## Putative efflux system protein YvrP (yvrP), Bacillus subtilis

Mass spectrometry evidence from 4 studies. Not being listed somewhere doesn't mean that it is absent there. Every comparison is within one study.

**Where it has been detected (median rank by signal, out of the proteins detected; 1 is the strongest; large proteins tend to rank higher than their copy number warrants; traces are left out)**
pellicle biofilm: no. 890 of 2500 (1 study)
cultured cells: no. 890 of 1700 (2 studies, 690 to 1100)

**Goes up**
pellicle biofilm of Bacillus subtilis NCIB 3610; 20 h vs 8 h of biofilm growth: 2.4× (n=3)
pellicle biofilm of Bacillus subtilis NCIB 3610; 32 h vs 8 h of biofilm growth: 2× (n=3)

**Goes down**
Bacillus subtilis PY79 cells with stop codons in rsbRA and rsbS and deletion of other stressosome components; 3% ethanol (60 min) vs untreated, in rsbRA/rsbS stop-codon strain: quantified only in Stop untreated (n=3)